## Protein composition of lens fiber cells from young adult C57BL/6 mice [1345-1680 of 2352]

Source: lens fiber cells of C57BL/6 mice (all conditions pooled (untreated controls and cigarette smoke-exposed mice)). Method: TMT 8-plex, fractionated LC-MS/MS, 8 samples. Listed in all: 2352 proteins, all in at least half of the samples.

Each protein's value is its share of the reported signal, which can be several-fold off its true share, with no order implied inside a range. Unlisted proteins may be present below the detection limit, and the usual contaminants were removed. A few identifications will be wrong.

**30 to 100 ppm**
* 2410002F23Rik – RIKEN cDNA 2410002F23 gene [Q3TE80]
* Aamdc – Mth938 domain-containing protein [Q8R0P4]
* Aasdhppt – L-aminoadipate-semialdehyde dehydrogenase-phosphopantetheinyl transferase [Q9CQF6]
* Abtb2 – Ankyrin repeat and BTB/POZ domain-containing protein 2 [Q7TQI7]
* Acbd6 – Acyl-CoA-binding domain-containing protein 6 [Q9D061]
* Aco2 – Aconitate hydratase, mitochondrial [Q99KI0]
* Actr1a – Alpha-centractin [P61164]
* Acyp2 – Acylphosphatase-2 [P56375]
* Adam9 – Disintegrin and metalloproteinase domain-containing protein 9 [A0A140LHU0]
* Adprs – ADP-ribosylhydrolase ARH3 [Q8CG72]
* Ahcyl1 – S-adenosylhomocysteine hydrolase-like protein 1 [Q80SW1]
* Ahsa2 – Activator of 90 kDa heat shock protein ATPase homolog 2 [Q8N9S3]
* Aip – AH receptor-interacting protein [O08915]
* Aldh1l1 – Cytosolic 10-formyltetrahydrofolate dehydrogenase [Q8R0Y6]
* Aldoart2 – Fructose-bisphosphate aldolase [A6ZI47]
* Amdhd2 – N-acetylglucosamine-6-phosphate deacetylase [F7CUP3]
* Ankfy1 – Rabankyrin-5 [Q810B6]
* Antkmt – Adenine nucleotide translocase lysine N-methyltransferase [Q501J2]
* Anxa11 – Annexin A11 [P97384]
* Ap3d1 – AP-3 complex subunit delta-1 [O54774]
* Aqp5 – Aquaporin-5 [A0A2R8VHL2]
* Arfgef1 – Brefeldin A-inhibited guanine nucleotide-exchange protein 1 [G3X9K3]
* Arhgef7 – Rho guanine nucleotide exchange factor 7 [Q9ES28]
* Arih2 – E3 ubiquitin-protein ligase ARIH2 [Q9Z1K6]
* Arl2bp – ADP-ribosylation factor-like protein 2-binding protein [Q9D385]
* Arl6 – ADP-ribosylation factor-like protein 6 [O88848]
* Arpin – Arpin [Q9D0A3]
* Asap1 – Arf-GAP with SH3 domain, ANK repeat and PH domain-containing protein 1 [H3BJY2]
* Atp5j2 – ATP synthase, H+-transporting, mitochondrial F0 complex, subunit F2 [F8WHP8]
* Atp5mc1 – ATP synthase F(0) complex subunit C1, mitochondrial [Q9CR84]
* Atp8a2 – Phospholipid-transporting ATPase IB [P98200]
* Bcl2l13 – Bcl-2-like protein 13 [P59017]
* Bzw2 – eIF5-mimic protein 1 [Q91VK1]
* C1qbp – Complement component 1 Q subcomponent-binding protein, mitochondrial [O35658]
* Ca14 – Carbonic anhydrase 14 [Q9WVT6]
* Cad – CAD protein [E9QAI5]
* Capza1 – F-actin-capping protein subunit alpha [Q5RKN9]
* Cbx3 – Cbx3 protein [Q9DCC5]
* Ccnd1 – G1/S-specific cyclin-D1 [P25322]
* Ccnd3 – G1/S-specific cyclin-D3 [S4R2N5]
* Ccng1 – Cyclin-G1 [P51945]
* Cdc123 – Translation initiation factor eIF2 assembly protein [Q8CII2]
* Cdc23 – Cell division cycle protein 23 homolog [Q8BGZ4]
* Cdc37 – Hsp90 co-chaperone Cdc37 [Q61081]
* Ceacam2 – Cell adhesion molecule CEACAM2 [Q925P2]
* Cfap20 – Cilia- and flagella-associated protein 20 [Q8BTU1]
* Chac2 – Putative glutathione-specific gamma-glutamylcyclotransferase 2 [Q9CQG1]
* Chka – Choline kinase alpha [O54804]
* Chm – Rab proteins geranylgeranyltransferase component A [A2AD03]
* Chmp1b1 – Charged multivesicular body protein 1B1 [Q99LU0]
* Clip2 – CAP-Gly domain-containing linker protein 2 [Q9Z0H8]
* Cmas – N-acylneuraminate cytidylyltransferase [A0A0R4J0B4]
* Commd2 – COMM domain-containing protein 2 [Q8BXC6]
* Commd3 – COMM domain-containing protein 3 [Q63829]
* Comt – Catechol O-methyltransferase [O88587]
* Cops7b – COP9 signalosome complex subunit 7b [Q8BV13]
* Copz1 – Coatomer subunit zeta-1 [P61924]
* Cox5a – Cytochrome c oxidase subunit 5A, mitochondrial [P12787]
* Cpped1 – Serine/threonine-protein phosphatase CPPED1 [Q8BFS6]
* Cpt1a – Carnitine O-palmitoyltransferase 1, liver isoform [P97742]
* Crbn – Protein cereblon [Q8C7D2]
* Crkl – Crk-like protein [P47941]
* Cry2 – Cryptochrome-2 [Q9R194]
* Csde1 – Cold shock domain-containing protein E1 [A0A0G2JF72]
* Ctnna3 – Catenin alpha-3 [Q65CL1]
* Cttn – Src substrate cortactin [Q60598]
* Dapl1 – Death-associated protein-like 1 [Q9D757]
* Dctpp1 – dCTP pyrophosphatase 1 [Q9QY93]
* Ddost – Dolichyl-diphosphooligosaccharide--protein glycosyltransferase 48 kDa subunit [O54734]
* Ddx5 – Probable ATP-dependent RNA helicase DDX5 [Q61656]
* Dhps – Deoxyhypusine synthase [Q3TXU5]
* Dhx15 – Pre-mRNA-splicing factor ATP-dependent RNA helicase DHX15 [A0A0G2JG10]
* Dhx29 – ATP-dependent RNA helicase DHX29 [Q6PGC1]
* Diaph1 – Protein diaphanous homolog 1 [E9PV41]
* Dkk3 – Dickkopf-related protein 3 [Q9QUN9]
* Dnaaf5 – Dynein axonemal assembly factor 5 [B9EJR8]
* Dnaja1 – DnaJ homolog subfamily A member 1 [P63037]
* Dnm3 – Dynamin-3 [E9QLL2]
* Dph6 – Diphthine--ammonia ligase [Q9CQ28]
* Dpm3 – Dolichol-phosphate mannosyltransferase subunit 3 [Q9D1Q4]
* Drg1 – Developmentally-regulated GTP-binding protein 1 [P32233]
* Dtd1 – D-aminoacyl-tRNA deacylase 1 [Q9DD18]
* Dtymk – Thymidylate kinase [P97930]
* Dync1i2 – Cytoplasmic dynein 1 intermediate chain 2 [Q3TPJ8]
* Eci1 – Enoyl-CoA delta isomerase 1, mitochondrial [A0A452J8A5]
* Eea1 – Early endosome antigen 1 [Q8BL66]
* Efl1 – Elongation factor-like GTPase 1 [Q8C0D5]
* Eif1 – Eukaryotic translation initiation factor 1 [P48024]
* Eif2b3 – Eukaryotic translation initiation factor 2B, subunit 3 [B1AUN2]
* Eif2b5 – Translation initiation factor eIF2B subunit epsilon [Q8CHW4]
* Elp1 – Elongator complex protein 1 [Q7TT37]
* Emc8 – ER membrane protein complex subunit 8 [O70378]
* Ensa – Alpha-endosulfine [P60840]
* Epm2aip1 – EPM2A-interacting protein 1 [Q8VEH5]
* Ergic1 – Endoplasmic reticulum-Golgi intermediate compartment protein 1 [A0A494BAK4]
* Exoc1 – Exocyst complex component 1 [Q6P1Y9]
* Exoc4 – Exocyst complex component 4 [O35382]
* Exosc2 – Exosome complex component RRP4 [Q8VBV3]
* Fadd – FAS-associated death domain protein [Q61160]
* Fam120c – Constitutive coactivator of PPAR-gamma-like protein 2 [Q8C3F2]
* Fam98a – Protein FAM98A [Q3TJZ6]
* Fam98b – Protein FAM98B [Q80VD1]
* Fcsk – L-fucose kinase [Q7TMC8]
* Fggy – FGGY carbohydrate kinase domain-containing protein [A2AJL3]
* Fis1 – Mitochondrial fission 1 protein [G3X9U9]
* Flad1 – FAD synthase [Q8R123]
* Flii – Protein flightless-1 homolog [Q9JJ28]
* Fxr1 – RNA-binding protein FXR1 [Q61584]
* Fyco1 – FYVE and coiled-coil domain-containing protein 1 [Q8VDC1]
* G3bp2 – Ras GTPase-activating protein-binding protein 2 [P97379]
* Gale – UDP-glucose 4-epimerase [Q8R059]
* Ggact – Gamma-glutamylaminecyclotransferase [E0CZ04]
* Gldc – Glycine dehydrogenase (decarboxylating), mitochondrial [Q91W43]
* Glmn – Glomulin [Q8BZM1]
* Glud1 – Glutamate dehydrogenase 1, mitochondrial [P26443]
* Glul – Glutamine synthetase [P15105]
* Gmppa – Mannose-1-phosphate guanylyltransferase regulatory subunit alpha [Q922H4]
* Gmpr – GMP reductase 1 [Q9DCZ1]
* Gmpr2 – GMP reductase 2 [Q99L27]
* Gmps – GMP synthase [glutamine-hydrolyzing] [Q3THK7]
* Gng2 – Guanine nucleotide-binding protein G(I)/G(S)/G(O) subunit gamma-2 [P63213]
* Gnpda1 – Glucosamine-6-phosphate deaminase 1 [O88958]
* Gsdme – Gasdermin-E [E9Q5V3]
* Gstm4 – Glutathione S-transferase Mu 4 [Q8R5I6]
* Gstm6 – Glutathione S-transferase Mu 6 [O35660]
* Gulp1 – PTB domain-containing engulfment adapter protein 1 [E0CXC5]
* Gys1 – Glycogen [starch] synthase, muscle [Q9Z1E4]
* Haghl – Hydroxyacylglutathione hydrolase-like protein [Q9DB32]
* Hddc2 – 5'-deoxynucleotidase HDDC2 [Q3SXD3]
* Hexdc – Hexosaminidase (glycosyl hydrolase family 20, catalytic domain)-containing [F6UV46]
* Hk1 – Hexokinase-1 [G3UVV4]
* Hmbs – Porphobilinogen deaminase [P22907]
* Hmgn5 – High mobility group nucleosome-binding domain-containing protein 5 [Q9JL35]
* Hnrnpa0 – Heterogeneous nuclear ribonucleoprotein A0 [Q9CX86]
* Hnrnpa3 – Heterogeneous nuclear ribonucleoprotein A3 [Q8BG05]
* Hsbp1 – Heat shock factor-binding protein 1 [Q9CQZ1]
* Hsdl1 – Inactive hydroxysteroid dehydrogenase-like protein 1 [A0A1D5RM62]
* Hsdl2 – Hydroxysteroid dehydrogenase-like protein 2 [Q2TPA8]
* Hspb2 – Heat shock protein beta-2 [Q99PR8]
* Hyou1 – Hypoxia up-regulated protein 1 [Q9JKR6]
* Hypk – Huntingtin-interacting protein K [Q9CR41]
* Iah1 – Isoamyl acetate-hydrolyzing esterase 1 homolog [Q9DB29]
* Ilf2 – Interleukin enhancer-binding factor 2 [Q9CXY6]
* Ilf3 – Interleukin enhancer-binding factor 3 [A0A1L1STE4]
* Impact – Protein IMPACT [O55091]
* Impdh1 – Inosine-5'-monophosphate dehydrogenase [E0CYE2]
* Ipo13 – Importin-13 [Q8K0C1]
* Irgq – Immunity-related GTPase family Q protein [Q8VIM9]
* Isyna1 – Inositol-3-phosphate synthase 1 [Q9JHU9]
* Itga6 – Integrin alpha-6 [F6VSK8]
* Itgb1 – Integrin beta-1 [P09055]
* Itpk1 – Inositol-tetrakisphosphate 1-kinase [Q8BYN3]
* Jam3 – Junctional adhesion molecule C [Q9D8B7]
* Jmy – Junction-mediating and -regulatory protein [Q9QXM1]
* Kcnab2 – Voltage-gated potassium channel subunit beta-2 [A0A571BF54]
* Kctd10 – BTB/POZ domain-containing adapter for CUL3-mediated RhoA degradation protein 3 [Q922M3]
* Kif21a – Kinesin-like protein KIF21A [E9Q0J5]
* Kif5c – Kinesin heavy chain isoform 5C [P28738]
* Klhdc3 – Kelch domain-containing protein 3 [A0A3B2WB53]
* Klhl25 – Kelch-like protein 25 [Q8R2P1]
* Kyat1 – Kynurenine--oxoglutarate transaminase 1 [Q8BTY1]
* Lamtor2 – Ragulator complex protein LAMTOR2 [Q9JHS3]
* Lancl2 – LanC-like protein 2 [F6RJV6]
* Lenep – Lens epithelial cell protein LEP503 [Q9WVB6]
* Lin7c – Protein lin-7 homolog C [O88952]
* Lrpap1 – Alpha-2-macroglobulin receptor-associated protein [P55302]
* Lrrc42 – Leucine-rich repeat-containing protein 42 [Q8R2U7]
* Lrrc57 – Leucine-rich repeat-containing protein 57 [Q9D1G5]
* Lsm6 – U6 snRNA-associated Sm-like protein LSm6 [P62313]
* Lypla2 – Acyl-protein thioesterase 2 [Q9WTL7]
* Lyplal1 – Lysophospholipase-like protein 1 [E9QLB2]
* Lztfl1 – Leucine zipper transcription factor-like protein 1 [A0A1L1SSX7]
* Map1b – Microtubule-associated protein 1B [P14873]
* Map1lc3b – Microtubule-associated protein 1 light chain 3 beta [Q9CQV6]
* Map1s – Microtubule-associated protein 1S [A0A1D5RLY6]
* Map2k6 – Dual specificity mitogen-activated protein kinase kinase 6 [P70236]
* Mapk14 – Mitogen-activated protein kinase 14 [P47811]
* Mapk9 – Mitogen-activated protein kinase 9 [Q9WTU6]
* Mark3 – MAP/microtubule affinity-regulating kinase 3 [Q03141]
* Mcts1 – Malignant T-cell-amplified sequence 1 [Q9DB27]
* Mettl13 – eEF1A lysine and N-terminal methyltransferase [Q91YR5]
* Mlec – Malectin [Q6ZQI3]
* Mmachc – Cyanocobalamin reductase / alkylcobalamin dealkylase [Q9CZD0]
* Mtch2 – Mitochondrial carrier homolog 2 [Q791V5]
* Mtmr3 – Myotubularin-related protein 3 [B1ATD4]
* Mturn – Maturin [A0A087WQV4]
* Myo18a – Unconventional myosin-XVIIIa [E9Q405]
* Naa10 – N-alpha-acetyltransferase 10 [Q9QY36]
* Nagk – N-acetyl-D-glucosamine kinase [Q9QZ08]
* Napepld – N-acyl-phosphatidylethanolamine-hydrolyzing phospholipase D [Q8BH82]
* Ncbp1 – Nuclear cap-binding protein subunit 1 [Q3UYV9]
* Ndrg3 – Protein NDRG3 [Q9QYF9]
* Ndufa9 – NADH dehydrogenase [ubiquinone] 1 alpha subcomplex subunit 9, mitochondrial [A0A0R3P9C8]
* Ndufc2 – NADH dehydrogenase [ubiquinone] 1 subunit C2 [Q9CQ54]
* Nedd4 – E3 ubiquitin-protein ligase NEDD4 [P46935]
* Nf2 – Merlin [F8WJ43]
* Niban2 – Protein Niban 2 [Q8R1F1]
* Nrbp2 – Nuclear receptor-binding protein 2 [Q91V36]
* Nubp1 – Cytosolic Fe-S cluster assembly factor NUBP1 [A0A2R8W6X5]
* Nubp2 – Cytosolic Fe-S cluster assembly factor NUBP2 [Q9R061]
* Nudt12 – NAD-capped RNA hydrolase NUDT12 [Q9DCN1]
* Nudt14 – Uridine diphosphate glucose pyrophosphatase NUDT14 [A0A217FL49]
* Nudt5 – ADP-sugar pyrophosphatase [Q9JKX6]
* Nup205 – Nucleoporin 205 [B9EJ54]
* Nup37 – Nucleoporin Nup37 [Q9CWU9]
* Nup93 – Nuclear pore complex protein Nup93 [Q8BJ71]
* Obp1a – Odorant-binding protein 1a [Q9D3H2]
* Osbpl1a – Oxysterol-binding protein [Q3V156]
* Osgep – Probable tRNA N6-adenosine threonylcarbamoyltransferase [A0A0R4J1Y3]
* Otud6b – Deubiquitinase OTUD6B [Q8K2H2]
* Oxr1 – Oxidation resistance protein 1 [E9Q0A7]
* Pacs2 – Phosphofurin acidic cluster sorting protein 2 [A0A1Y7VLZ7]
* Paip1 – Polyadenylate-binding protein-interacting protein 1 [G3UYE5]
* Palld – Palladin [Q9ET54]
* Pank4 – 4'-phosphopantetheine phosphatase [Q80YV4]
* Parva – Alpha-parvin [Q9EPC1]
* Pbld1 – Phenazine biosynthesis-like domain-containing protein 1 [Q9DCG6]
* Pcnp – PEST proteolytic signal-containing nuclear protein [Q3TM89]
* Pdcd10 – Programmed cell death protein 10 [Q8VE70]
* Pfdn4 – Prefoldin subunit 4 [Q3UWL8]
* Phb1 – Prohibitin 1 [P67778]
* Phb2 – Prohibitin-2 [O35129]
* Phkb – Phosphorylase b kinase regulatory subunit beta [Q7TSH2]
* Pkn1 – Serine/threonine-protein kinase N1 [P70268]
* Pkp4 – Plakophilin-4 [A2AS47]
* Plekhg5 – Pleckstrin homology domain-containing family G member 5 [B1AS67]
* Plp2 – Proteolipid protein 2 [Q9R1Q7]
* Ppat – Amidophosphoribosyltransferase [Q8CIH9]
* Ppip5k2 – Inositol hexakisphosphate and diphosphoinositol-pentakisphosphate kinase 2 [Q6ZQB6]
* Ppp1ca – Serine/threonine-protein phosphatase PP1-alpha catalytic subunit [P62137]
* Ppp1cc – Serine/threonine-protein phosphatase PP1-gamma catalytic subunit [P63087]
* Ppp6r1 – Serine/threonine-protein phosphatase 6 regulatory subunit 1 [Q7TSI3]
* Prkaa2 – 5'-AMP-activated protein kinase catalytic subunit alpha-2 [Q8BRK8]
* Prkg1 – cGMP-dependent protein kinase 1 [P0C605]
* Prune1 – Exopolyphosphatase PRUNE1 [Q8BIW1]
* Psph – Phosphoserine phosphatase [Q99LS3]
* Pter – Phosphotriesterase-related protein [A2AUR5]
* Ptgds – Prostaglandin-H2 D-isomerase [O09114]
* Ptrhd1 – Putative peptidyl-tRNA hydrolase PTRHD1 [D3Z4S3]
* Q9CRC3 – UPF0235 protein C15orf40 homolog
* Qrich1 – Glutamine-rich protein 1 [A0A0A6YXZ6]
* Rab6b – Ras-related protein Rab-6B [P61294]
* Rap2b – Ras-related protein Rap-2b [P61226]
* Rbm24 – RNA-binding protein 24 [D3Z4I3]
* Rbm45 – RNA-binding protein 45 [Q8BHN5]
* Rbm8a – RNA-binding protein 8A [A0A0G2JFX7]
* Rhoc – Rho-related GTP-binding protein RhoC [Q62159]
* Rnf123 – E3 ubiquitin-protein ligase RNF123 [Q5XPI3]
* Rnf14 – E3 ubiquitin-protein ligase RNF14 [Q9JI90]
* Rnf180 – E3 ubiquitin-protein ligase RNF180 [Q3U827]
* Romo1 – Reactive oxygen species modulator 1 [P60603]
* Rp2 – Protein XRP2 [Q9EPK2]
* Rpa1 – Replication protein A subunit [Q5SWN2]
* Rpe – Ribulose-phosphate 3-epimerase [Q8VEE0]
* Rps21 – Small ribosomal subunit protein eS21 [Q9CQR2]
* Rps6kb1 – Ribosomal protein S6 kinase beta-1 [Q8BSK8]
* Rrbp1 – Ribosome-binding protein 1 [A2AVJ7]
* Rsph9 – Radial spoke head protein 9 homolog [Q9D9V4]
* RtcA – RNA 3'-terminal phosphate cyclase [Q9D7H3]
* Rufy1 – RUN and FYVE domain-containing protein 1 [Q8BIJ7]
* Sacm1l – Phosphatidylinositol-3-phosphatase SAC1 [Q9EP69]
* Scfd1 – Sec1 family domain-containing protein 1 [Q8BRF7]
* Sdk1 – Protein sidekick-1 [Q3UH53]
* Sdsl – Serine dehydratase-like [Q8R238]
* Sec11a – Signal peptidase complex catalytic subunit SEC11 [D3YWT0]
* Sec23ip – SEC23-interacting protein [Q6NZC7]
* Set – Protein SET [A2BE93]
* Sf3b1 – Splicing factor 3B subunit 1 [G5E866]
* Sfpq – Splicing factor, proline- and glutamine-rich [Q8VIJ6]
* Sfxn1 – Sideroflexin-1 [Q99JR1]
* Sh3bgrl – Adapter Sh3bgrl [Q9JJU8]
* Skic3 – Superkiller complex protein 3 [F8VPK0]
* Slc25a36 – Solute carrier family 25 member 36 [Q922G0]
* Slc25a5 – ADP/ATP translocase 2 [P51881]
* Smdt1 – Essential MCU regulator, mitochondrial [Q9DB10]
* Smyd3 – Histone-lysine N-methyltransferase SMYD3 [Q9CWR2]
* Smyd5 – Protein-lysine N-trimethyltransferase SMYD5 [Q3TYX3]
* Snrpb – Small nuclear ribonucleoprotein-associated protein B [A0A0G2JGN4]
* Sntb1 – Beta-1-syntrophin [Q99L88]
* Spg21 – Maspardin [A0A1L1SST5]
* Srsf4 – Serine/arginine-rich-splicing factor 4 [Q542V3]
* Stard7 – StAR-related lipid transfer protein 7, mitochondrial [Q8R1R3]
* Stat3 – Signal transducer and activator of transcription 3 [P42227]
* Stk24 – Serine/threonine-protein kinase 24 [Q99KH8]
* Stx12 – Syntaxin-12 [Q9ER00]
* Stx7 – Syntaxin-7 [Q8BH40]
* Supt5h – Transcription elongation factor SPT5 [O55201]
* Susd2 – Sushi domain-containing protein 2 [Q9DBX3]
* Sypl – Synaptophysin-like protein [D6RFU9]
* Tbc1d13 – TBC1 domain family member 13 [Q8R3D1]
* Tbc1d24 – TBC1 domain family member 24 [Q3UUG6]
* Tcea1 – Transcription elongation factor A protein 1 [E9PYD5]
* Tcp11l1 – T-complex protein 11-like protein 1 [Q8BTG3]
* Telo2 – Telomere length regulation protein TEL2 homolog [Q9DC40]
* Tent5c – Terminal nucleotidyltransferase 5C [Q5SSF7]
* Thumpd3 – tRNA (guanine(6)-N(2))-methyltransferase THUMP3 [P97770]
* Tiprl – TIP41-like protein [Q8BH58]
* Tmem11 – Transmembrane protein 11, mitochondrial [E9Q933]
* Tmem126a – Transmembrane protein 126A [Q9D8Y1]
* Tmem160 – Transmembrane protein 160 [Q9D938]
* Tmem177 – Transmembrane protein 177 [Q8BPE4]
* Tmem223 – Transmembrane protein 223 [Q9CQE2]
* Tmx3 – Protein disulfide-isomerase TMX3 [Q8BXZ1]
* Tom1l1 – TOM1-like protein 1 [Q923U0]
* Tor1aip2 – Torsin-1A-interacting protein 2, isoform IFRG15 [Q9ER81]
* Trafd1 – TRAF-type zinc finger domain-containing protein 1 [Q3UDK1]
* Trappc4 – Trafficking protein particle complex subunit [Q3V493]
* Trim2 – Tripartite motif-containing protein 2 [Q9ESN6]
* Trim9 – E3 ubiquitin-protein ligase TRIM9 [Q8C7M3]
* Tsc22d1 – TSC22 domain family protein 1 [D3Z0V7]
* Tspan14 – Tetraspanin-14 [Q8QZY6]
* Tsr2 – Pre-rRNA-processing protein TSR2 homolog [H7BWY8]
* Tst – Thiosulfate sulfurtransferase [P52196]
* Tubal3 – Tubulin alpha chain-like 3 [Q3UX10]
* Tubb3 – Tubulin beta-3 chain [Q9ERD7]
* Txndc17 – Thioredoxin domain-containing protein 17 [Q9CQM5]
* Txndc9 – Thioredoxin domain-containing protein 9 [A0A0A6YWP9]
* Uap1l1 – UDP-N-acetylhexosamine pyrophosphorylase-like protein 1 [Q3TW96]
* Uba2 – SUMO-activating enzyme subunit 2 [Q9Z1F9]
* Ubac1 – Ubiquitin-associated domain-containing protein 1 [Q8VDI7]
* Ube2r2 – Ubiquitin-conjugating enzyme E2 R2 [Q6ZWZ2]
* Ube2v2 – Ubiquitin-conjugating enzyme E2 variant 2 [Q9D2M8]
* Ubxn6 – UBX domain-containing protein 6 [Q99PL6]
* Unc119b – Protein unc-119 homolog B [Q8C4B4]
* Uqcrq – Cytochrome b-c1 complex subunit 8 [Q9CQ69]
* Usp47 – Ubiquitin carboxyl-terminal hydrolase 47 [A0A1L1SV73]
* Vac14 – Protein VAC14 homolog [Q80WQ2]
* Vasp – Vasodilator-stimulated phosphoprotein [P70460]
* Vat1l – Synaptic vesicle membrane protein VAT-1 homolog-like [Q80TB8]
* Vdac2 – Voltage-dependent anion-selective channel protein 2 [G3UX26]
* Vdac3 – Voltage-dependent anion-selective channel protein 3 [J3QMG3]
* Vps16 – Vacuolar protein sorting-associated protein 16 homolog [G3X8X7]
* Vps26a – Vacuolar protein sorting-associated protein 26A [P40336]
* Washc4 – WASH complex subunit 4 [Q3UMB9]
* Wnk4 – Serine/threonine-protein kinase WNK4 [Q80UE6]
* Wwox – WW domain-containing oxidoreductase [Q91WL8]